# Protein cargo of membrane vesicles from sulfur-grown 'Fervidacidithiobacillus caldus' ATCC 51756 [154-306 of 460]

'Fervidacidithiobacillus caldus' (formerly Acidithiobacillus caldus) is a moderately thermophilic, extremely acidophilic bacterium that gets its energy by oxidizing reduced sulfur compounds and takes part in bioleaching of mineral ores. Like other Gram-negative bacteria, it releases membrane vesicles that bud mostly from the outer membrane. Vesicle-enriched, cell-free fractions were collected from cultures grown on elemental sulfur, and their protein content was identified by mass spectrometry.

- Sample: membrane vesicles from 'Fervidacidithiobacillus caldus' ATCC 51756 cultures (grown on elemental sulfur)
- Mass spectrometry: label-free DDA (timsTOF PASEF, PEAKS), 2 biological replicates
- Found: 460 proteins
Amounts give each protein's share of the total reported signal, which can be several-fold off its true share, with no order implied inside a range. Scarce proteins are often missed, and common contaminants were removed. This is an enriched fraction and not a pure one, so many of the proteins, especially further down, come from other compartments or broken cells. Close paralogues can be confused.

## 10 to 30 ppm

| gene | description |
| --- | --- |
| Acaty_c0040 | Extracellular Matrix protein PelC |
| Acaty_c0317 | ABC transporter substrate-binding protein |
| Acaty_c0331 | DUF4124 domain-containing protein |
| Acaty_c0476 | Serine-type D-Ala-D-Ala carboxypeptidase |
| Acaty_c0477 | DD-transpeptidase |
| Acaty_c0526 | Uncharacterized protein |
| Acaty_c0689 | Uncharacterized protein |
| Acaty_c0833 | Outer membrane protein H |
| Acaty_c0914 | Carboxysome shell protein CsoS1 |
| Acaty_c0915 | Carboxysome shell protein CsoS1 |
| Acaty_c0943 | Phage shock protein A |
| Acaty_c1047 | Capsular polysaccharide biosynthesis/export periplasmic protein WcbC |
| Acaty_c1062 | Outer membrane protein |
| Acaty_c1124 | Ribonuclease I |
| Acaty_c1125 | Outer membrane component of multidrug resistance system |
| Acaty_c1191 | Type IV fimbrial biogenesis protein PilY1 |
| Acaty_c1196 | DD-transpeptidase |
| Acaty_c1384 | Protein CyaE |
| Acaty_c1392 | Cytochrome c551/c552 |
| Acaty_c1685 | DUF4168 domain-containing protein |
| Acaty_c1735 | Thiol:disulfide interchange protein DsbG |
| Acaty_c1963 | DUF3034 domain-containing protein |
| Acaty_c2111 | DUF481 domain-containing protein |
| Acaty_c2118 | Glucans biosynthesis protein G |
| Acaty_c2178 | Uncharacterized protein |
| Acaty_c2189 | Glycine cleavage system H protein |
| Acaty_c2212 | DUF302 domain-containing protein |
| Acaty_c2516 | Cell wall endopeptidase family M23/M37 |
| Acaty_c2539 | Serine-type D-Ala-D-Ala carboxypeptidase |
| Acaty_c2558 | Conserved hypothetical secreted protein |
| Acaty_c2652 | TolA protein |
| Acaty_m0206 | Outer membrane protein beta-barrel domain-containing protein |
| eno | Enolase |
| groL | 60 kDa chaperonin |
| lptD | LPS-assembly protein LptD |
| rlpA | Endolytic peptidoglycan transglycosylase RlpA |
| rplU | 50S ribosomal protein L21 |
| ubiK | Ubiquinone biosynthesis accessory factor UbiK |

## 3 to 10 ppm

| gene | protein |
| --- | --- |
| Acaty_c0057 | Putative Co/Zn/Cd efflux system membrane fusion protein |
| Acaty_c0071 | Fructose-1 6-bisphosphate aldolase |
| Acaty_c0324 | Accessory colonization factor AcfC |
| Acaty_c0409 | Uncharacterized protein |
| Acaty_c0480 | Cobalt/zinc/cadmium efflux RND transporter membrane fusion protein CzcB family |
| Acaty_c0729 | Cell division protein ZapA |
| Acaty_c0864 | Soluble lytic murein transglycosylase |
| Acaty_c0909 | Ribulose bisphosphate carboxylase small chain |
| Acaty_c0910 | Carboxysome shell protein CsoS2 |
| Acaty_c0972 | Hemoglobin-like protein HbN |
| Acaty_c1104 | NLP/P60 protein |
| Acaty_c1109 | TonB-dependent receptor |
| Acaty_c1143 | DrsE domain-containing protein |
| Acaty_c1145 | Sulfite oxidase |
| Acaty_c1169 | DNA-binding protein HU-beta |
| Acaty_c1208 | NADH dehydrogenase |
| Acaty_c1330 | Acyltransferase |
| Acaty_c1385 | Putative Co/Zn/Cd efflux system membrane fusion protein |
| Acaty_c1525 | Type IV pilus biogenesis protein PilP |
| Acaty_c1691 | Porin |
| Acaty_c1703 | Chorismate mutase |
| Acaty_c1714 | Heavy metal RND efflux outer membrane protein CzcC family |
| Acaty_c1766 | Outer membrane component of tripartite multidrug resistance system |
| Acaty_c1801 | Thiol:disulfide interchange protein DsbG |
| Acaty_c2011 | DUF4878 domain-containing protein |
| Acaty_c2033 | Starvation lipoprotein Slp |
| Acaty_c2274 | Nitrogen regulatory protein P-II |
| Acaty_c2315 | ErfK/YbiS/YcfS/YnhG family protein |
| Acaty_c2357 | Putative periplasmic protein |
| Acaty_c2613 | Outer membrane protein OmpA/MotB family |
| Acaty_c2635 | Porin |
| Acaty_c2636 | DrsE domain-containing protein |
| Acaty_c2668 | Translation initiation factor 2 |
| Acaty_c2679 | Small heat shock protein |
| atpF | ATP synthase subunit b |
| cbbL | Ribulose bisphosphate carboxylase large chain |
| clpB | Chaperone protein ClpB |
| flgH | Flagellar L-ring protein |
| flgI | Flagellar P-ring protein |
| frr | Ribosome-recycling factor |
| gcvH | Glycine cleavage system H protein |
| grpE | Protein GrpE |
| hisD | Histidinol dehydrogenase |
| lptA | Lipopolysaccharide export system protein LptA |
| nusA | Transcription termination/antitermination protein NusA |
| rplJ | 50S ribosomal protein L10 |
| rplL | 50S ribosomal protein L7/L12 |
| rplR | 50S ribosomal protein L18 |
| rpsM | 30S ribosomal protein S13 |
| rpsU | 30S ribosomal protein S21 |

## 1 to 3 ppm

| symbol | name |
| --- | --- |
| Acaty_c0066 | Transketolase |
| Acaty_c0067 | NAD-dependent glyceraldehyde-3-phosphate dehydrogenase |
| Acaty_c0253 | Phosphoenolpyruvate-protein phosphotransferase of PTS system |
| Acaty_c0288 | DUF2282 domain-containing protein |
| Acaty_c0329 | Rhodanese domain protein |
| Acaty_c0400 | Ribosome hibernation protein YhbH |
| Acaty_c0481 | Outer membrane efflux protein |
| Acaty_c0573 | YtxH domain-containing protein |
| Acaty_c0586 | Thioredoxin domain-containing protein EC-YbbN |
| Acaty_c0711 | TonB-dependent receptor |
| Acaty_c0739 | Outer membrane efflux protein |
| Acaty_c0781 | TPR_REGION domain-containing protein |
| Acaty_c0782 | SCP-2 sterol transfer family protein |
| Acaty_c0794 | Thioredoxin |
| Acaty_c0855 | Rubrerythrin |
| Acaty_c0859 | Thioredoxin |
| Acaty_c0901 | Alkyl hydroperoxide reductase C |
| Acaty_c0920 | Uncharacterized protein |
| Acaty_c0925 | Nitrogen regulatory protein P-II |
| Acaty_c0985 | Polyphosphate kinase |
| Acaty_c1110 | SMP-30/Gluconolaconase/LRE domain protein |
| Acaty_c1115 | Phosphate regulon transcriptional regulatory protein PhoB (SphR) |
| Acaty_c1135 | Putative membrane protein |
| Acaty_c1209 | DUF1641 domain-containing protein |
| Acaty_c1221 | Chemotaxis protein CheZ |
| Acaty_c1239 | Muramidase FlgJ |
| Acaty_c1254 | Flagellar motor switch protein FliG |
| Acaty_c1441 | Roadblock/LAMTOR2 domain-containing protein |
| Acaty_c1455 | Sulfide-quinone reductase |
| Acaty_c1483 | Phosphate-binding protein PstS |
| Acaty_c1516 | Acetolactate synthase |
| Acaty_c1750 | Hemerythrin HHE cation binding domain protein |
| Acaty_c1868 | Twitching motility protein PilT |
| Acaty_c1951 | Bona fide RidA/YjgF/TdcF/RutC subgroup |
| Acaty_c1976 | Uncharacterized protein |
| Acaty_c2002 | Putative transmembrane protein |
| Acaty_c2162 | NLP/P60 protein |
| Acaty_c2191 | CoB--CoM heterodisulfide reductase subunit C |
| Acaty_c2193 | CoB--CoM heterodisulfide reductase subunit A |
| Acaty_c2196 | NADH dehydrogenase |
| Acaty_c2208 | Sulfur oxidation protein SoxX |
| Acaty_c2264 | DUF1641 domain-containing protein |
| Acaty_c2287 | Peptidyl-prolyl cis-trans isomerase |
| Acaty_c2431 | DUF2147 domain-containing protein |
| Acaty_c2464 | Uncharacterized protein |
| Acaty_c2578 | Uncharacterized protein |
| Acaty_c2580 | Lipoprotein |
| Acaty_c2590 | TadE-like domain-containing protein |
| atpA | ATP synthase subunit alpha |
| groS | 10 kDa chaperonin |
| gyrB | DNA gyrase subunit B |
| pepA | Probable cytosol aminopeptidase |
| pgk | Phosphoglycerate kinase |
| prfA | Peptide chain release factor 1 |
| rplB | 50S ribosomal protein L2 |
| rplD | 50S ribosomal protein L4 |
| rplE | 50S ribosomal protein L5 |
| rplT | 50S ribosomal protein L20 |
| rplW | 50S ribosomal protein L23 |
| rpoD | RNA polymerase sigma factor RpoD |
| rpsE | 30S ribosomal protein S5 |
| rpsF | 30S ribosomal protein S6 |
| rpsG | 30S ribosomal protein S7 |
| rpsR | 30S ribosomal protein S18 |
| tpx | Thiol peroxidase |